## rplB (Large ribosomal subunit protein uL2), Pseudomonas aeruginosa

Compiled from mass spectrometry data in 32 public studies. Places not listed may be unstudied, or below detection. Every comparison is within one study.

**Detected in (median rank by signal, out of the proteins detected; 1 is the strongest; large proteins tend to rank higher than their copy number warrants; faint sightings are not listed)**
• cultured cells (Pseudomonas aeruginosa with Pseudomonas phage phiKZ) | rank 9 of 3000 (2 studies, 4 to 14)
• intracellular in epithelial cells (Pseudomonas aeruginosa with Homo sapiens) | rank 22 of 4200 (1 study)
• cultured cells | rank 35 of 2500 (22 studies, middle half 19 to 71)
• cultured cells (Pseudomonas aeruginosa with Pseudomonas phage WCHPA-P1) | rank 100 of 3400 (1 study)

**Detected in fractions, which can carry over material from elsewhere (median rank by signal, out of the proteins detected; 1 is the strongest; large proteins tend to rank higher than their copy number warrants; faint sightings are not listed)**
• cultured cells, soluble fraction | rank 27 of 2200 (1 study)
• cultured cells, extracellular vesicles | rank 23 of 1500 (2 studies, 6 to 40)
• cultured cells, cell surface | rank 24 of 930 (1 study)
• cultured cells, membranes | rank 42 of 2000 (2 studies, 34 to 50)
• cultured cells, polyphosphate granule-enriched pellet | rank 43 of 720 (1 study)
• cultured cells, culture medium | rank 88 of 520 (2 studies, 47 to 130)

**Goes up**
• Pseudomonas aeruginosa cultured in LB medium to early stationary phase | oxaborole-resistant mutant 10 vs wild type | 1.6× (n=4)
• Pseudomonas aeruginosa cultured in LB medium to early stationary phase | oxaborole-resistant mutant 11 vs wild type | 1.7× (n=4)
• Pseudomonas aeruginosa UCBPP-PA14 cells in MOPS minimal medium | nutrient-replete growth vs 48 h nitrogen starvation | 4.1× (n=4)
• Pseudomonas aeruginosa PAO1 cells | 10 µM D3 vs DMSO | 1.6× (n=4)

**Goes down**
• Pseudomonas aeruginosa PA14 liquid cultures | 6 h vs 1 h of growth | 2.2× (n=4)
• Pseudomonas aeruginosa PA14 liquid cultures | 10 h vs 1 h of growth | 2.9× (n=4)